## TG 8:0_16:1_18:1

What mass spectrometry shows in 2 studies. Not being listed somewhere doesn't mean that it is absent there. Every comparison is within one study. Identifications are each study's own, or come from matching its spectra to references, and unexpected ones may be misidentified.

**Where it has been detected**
  HCT116 spheroids (Homo sapiens) | 1 study
  HT-29 spheroids (Homo sapiens) | 1 study
  perigonadal white adipose tissue (Mus musculus) | 1 study

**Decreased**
  perigonadal white adipose tissue of adult mice; adipocyte-specific HSL knockout vs control: 2.1x (n=4)